Yersinia pseudotuberculosis YPIII proteome after nutritional downshift versus unexposed control

Inside the host, bacteria face nutrient limitation, which is mimicked here by an abrupt nutritional downshift. Exponentially growing Yersinia pseudotuberculosis YPIII cultures in LB were given this short downshift and compared with unexposed cultures.

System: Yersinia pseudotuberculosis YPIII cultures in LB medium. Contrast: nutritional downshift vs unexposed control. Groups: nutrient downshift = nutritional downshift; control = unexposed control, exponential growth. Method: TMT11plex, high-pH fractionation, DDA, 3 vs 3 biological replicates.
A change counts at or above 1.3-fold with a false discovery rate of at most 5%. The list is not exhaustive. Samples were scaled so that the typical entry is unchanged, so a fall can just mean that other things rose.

Of 2456 proteins tested, 59 were higher and 43 lower in “nutrient downshift” than in “control”.

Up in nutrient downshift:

| Symbol | Name | Fold | Same direction in | q |
| --- | --- | --- | --- | --- |
| YPK_0380 | ABC transporter related | 4.4× | 3/3 | 0.008 |
| YPK_2743 | Lipoprotein | 4.3× | 3/3 | 0.003 |
| YPK_0378 | Maltodextrin-binding protein | 3.7× | 3/3 | 0.0002 |
| lsrA | Autoinducer 2 import ATP-binding protein LsrA | 3.6× | 3/3 | 0.0003 |
| YPK_0377 | Maltose/maltodextrin transport system permease protein | 3.6× | 3/3 | 9e-05 |
| YPK_0258 | Taurine ABC transporter, periplasmic binding protein | 3.3× | 3/3 | 0.004 |
| YPK_3435 |  | 3.2× | 3/3 | 0.0001 |
| YPK_4125 | Sulfate ABC transporter, periplasmic sulfate-binding protein | 3.1× | 3/3 | 0.0004 |
| YPK_0261 | Taurine dioxygenase | 3× | 3/3 | 0.004 |
| YPK_0382 | Maltose operon periplasmic | 2.7× | 3/3 | 9e-05 |
| YPK_4237 | Extracellular solute-binding protein family 3 | 2.7× | 3/3 | 9e-05 |
| YPK_0161 | Alpha-1,4 glucan phosphorylase | 2.6× | 3/3 | 9e-05 |
| YPK_0381 |  | 2.6× | 3/3 | 9e-05 |
| YPK_2556 | Putative sugar ABC transporter | 2.4× | 3/3 | 0.0002 |
| YPK_3271 | Alpha amylase catalytic region | 2.3× | 3/3 | 0.0002 |
| YPK_3309 | Acyl-coenzyme A dehydrogenase | 2.1× | 3/3 | 0.0004 |
| cysD | Sulfate adenylyltransferase subunit 2 | 2.1× | 3/3 | 0.001 |
| YPK_1423 | Efflux transporter, RND family, MFP subunit | 2× | 2/2 | 0.02 |
| YPK_1411 | Sulfate ABC transporter, ATPase subunit | 2× | 3/3 | 0.02 |
| YPK_3974 | Extracellular ligand-binding receptor | 1.9× | 3/3 | 0.0002 |
| YPK_3425 |  | 1.9× | 3/3 | 0.02 |
| YPK_2519 | Glycerol dehydrogenase | 1.9× | 3/3 | 0.004 |
| YPK_4112 | MIP family channel protein | 1.9× | 3/3 | 0.03 |
| YPK_1429 | Cysteine synthase | 1.7× | 3/3 | 0.0006 |
| YPK_0016 | Alpha amylase catalytic region | 1.7× | 3/3 | 0.004 |
| YPK_1549 | Transcriptional regulator, LacI family | 1.6× | 3/3 | 0.01 |
| YPK_0162 | 4-alpha-glucanotransferase | 1.6× | 3/3 | 0.003 |
| YPK_1659 | Uncharacterized protein | 1.6× | 3/3 | 0.03 |
| YPK_1772 | YebV family protein | 1.6× | 3/3 | 0.04 |
| ruvB | Holliday junction branch migration complex subunit RuvB | 1.6× | 3/3 | 0.02 |
| cysI | Sulfite reductase [NADPH] hemoprotein beta-component | 1.5× | 3/3 | 0.002 |
| YPK_0088 | 4-phytase | 1.5× | 3/3 | 0.003 |
| bioB | Biotin synthase | 1.5× | 3/3 | 0.003 |
| fadB | Fatty acid oxidation complex subunit alpha | 1.5× | 3/3 | 0.001 |
| YPK_4113 |  | 1.5× | 3/3 | 0.004 |
| YPK_2376 | Extracellular solute-binding protein family 3 | 1.5× | 3/3 | 0.002 |
| lsrK | Autoinducer-2 kinase | 1.5× | 3/3 | 0.006 |
| YPK_3656 | Glycoprotein/receptor | 1.5× | 3/3 | 0.002 |
| YPK_3934 |  | 1.5× | 3/3 | 0.008 |
| YPK_1504 | Cytochrome c-type biogenesis protein CcmI | 1.5× | 3/3 | 0.02 |
| argB | Acetylglutamate kinase | 1.4× | 3/3 | 0.008 |
| YPK_3649 | Transcriptional regulator, DeoR family | 1.4× | 3/3 | 0.03 |
| cysH | Phosphoadenosine 5'-phosphosulfate reductase | 1.4× | 3/3 | 0.006 |
| YPK_2692 | ATP-dependent Clp protease ATP-binding subunit ClpA | 1.4× | 3/3 | 0.003 |
| YPK_1533 |  | 1.4× | 3/3 | 0.03 |
| YPK_2094 | Protein YeaC | 1.4× | 3/3 | 0.02 |
| YPK_1509 |  | 1.4× | 3/3 | 0.004 |
| ppnP | Pyrimidine/purine nucleoside phosphorylase | 1.3× | 3/3 | 0.004 |
| YPK_1585 | ElaB protein | 1.3× | 3/3 | 0.03 |
| YPK_3733 | Protein-export membrane protein SecG | 1.3× | 3/3 | 0.04 |
| YPK_3612 |  | 1.3× | 3/3 | 0.04 |
| YPK_2108 | SpoVR family protein | 1.3× | 3/3 | 0.007 |
| YPK_3494 | Aromatic amino acid transport protein AroP | 1.3× | 3/3 | 0.02 |
| YPK_1866 | Glutaredoxin | 1.3× | 3/3 | 0.004 |
| YPK_2438 | Ferritin | 1.3× | 3/3 | 0.007 |
| YPK_2427 | Negative regulator of flagellin synthesis | 1.3× | 3/3 | 0.03 |
| YPK_3353 | Sigma 54 modulation protein/ribosomal protein S30EA | 1.3× | 3/3 | 0.01 |
| YPK_2918 | Inner membrane protein YbhL | 1.3× | 3/3 | 0.008 |
| YPK_2410 | Putative sugar-binding periplasmic protein | 1.3× | 3/3 | 0.03 |

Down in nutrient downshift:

| Gene | Name | Fold | Same direction in | q |
| --- | --- | --- | --- | --- |
| ibpA | Small heat shock protein IbpA | 5.6× | 3/3 | 0.0006 |
| ibpB | Small heat shock protein IbpB | 4.5× | 3/3 | 5e-05 |
| YPK_3663 | Uncharacterized protein | 4.5× | 3/3 | 0.03 |
| YPK_0395 | Type VI secretion ATPase, ClpV1 family | 3.4× | 2/2 | 0.01 |
| YPK_3976 |  | 3.2× | 3/3 | 0.0001 |
| PIBX093 |  | 3× | 3/3 | 0.004 |
| YPK_1195 | Tyr recombinase domain-containing protein | 2.4× | 3/3 | 0.004 |
| YPK_4131 | Uncharacterized protein | 2.3× | 3/3 | 0.0001 |
| flhD | Flagellar transcriptional regulator FlhD | 1.9× | 3/3 | 0.003 |
| YPK_2428 | FlgN family protein | 1.7× | 3/3 | 0.03 |
| PIBX043 |  | 1.7× | 3/3 | 0.0006 |
| YPK_4162 | Integrase family protein | 1.7× | 3/3 | 0.004 |
| YPK_2117 | UPF0260 protein YPK_2117 | 1.6× | 3/3 | 0.05 |
| YPK_2364 | Deferrochelatase | 1.5× | 3/3 | 0.03 |
| YPK_2416 |  | 1.5× | 3/3 | 0.001 |
| YPK_3349 |  | 1.5× | 3/3 | 0.001 |
| YPK_1746 |  | 1.5× | 3/3 | 0.007 |
| YPK_3985 | P-type Zn(2+) transporter | 1.5× | 3/3 | 0.02 |
| hslV | ATP-dependent protease subunit HslV | 1.5× | 3/3 | 0.01 |
| YPK_0438 | Phytase-like domain-containing protein | 1.5× | 3/3 | 0.02 |
| YPK_1953 | Putative virulence factor SrfB | 1.5× | 3/3 | 0.02 |
| YPK_3195 |  | 1.5× | 3/3 | 0.002 |
| YPK_2382 | Flagellar hook-associated protein 2 | 1.4× | 3/3 | 0.02 |
| PIBX062 |  | 1.4× | 3/3 | 0.003 |
| YPK_0754 | Thiazolinyl imide reductase | 1.4× | 3/3 | 0.03 |
| YPK_2415 | Flagellar hook-associated protein 3 | 1.4× | 3/3 | 0.03 |
| YPK_4233 | Phosphate transport system permease protein PstA | 1.4× | 3/3 | 0.01 |
| YPK_1060 | tRNA pseudouridine synthase C | 1.4× | 3/3 | 0.02 |
| YPK_2451 | L-serine dehydratase | 1.4× | 3/3 | 0.008 |
| YPK_3276 | Phosphate regulon transcriptional regulatory protein PhoB | 1.4× | 3/3 | 0.02 |
| hslU | ATP-dependent protease ATPase subunit HslU | 1.4× | 3/3 | 0.003 |
| YPK_0116 | oligopeptidase A | 1.4× | 3/3 | 0.003 |
| asnA | Aspartate--ammonia ligase | 1.4× | 3/3 | 0.004 |
| PIBX042 |  | 1.4× | 3/3 | 0.004 |
| YPK_0440 | Heat shock protein DnaJ domain protein | 1.4× | 3/3 | 0.02 |
| YPK_2385 | Transcriptional regulator, AraC family | 1.3× | 3/3 | 0.02 |
| rpsR | Small ribosomal subunit protein bS18 | 1.3× | 3/3 | 0.004 |
| YPK_0520 | peptidase Do | 1.3× | 3/3 | 0.004 |
| YPK_2976 | DNA repair protein RecN | 1.3× | 3/3 | 0.03 |
| YPK_0078 | Aromatic amino acid transport protein AroP | 1.3× | 3/3 | 0.04 |
| YPK_3461 | Periplasmic binding protein | 1.3× | 3/3 | 0.04 |
| YPK_1165 | GTP cyclohydrolase 1 type 2 homolog | 1.3× | 3/3 | 0.02 |
| YPK_1905 |  | 1.3× | 3/3 | 0.04 |

Uptake systems for scarce nutrients dominate the increases. These include the maltose/maltodextrin transporter and binding proteins with glucan phosphorylase and amylases, and sulfur assimilation proteins (a sulfate-binding protein, CysD, CysH, cysteine synthase, taurine transport and taurine dioxygenase). Several of the decreases, including IbpA, IbpB and a type VI secretion ClpV1 ATPase, also occur under other stresses, so they reflect the control as much as the downshift.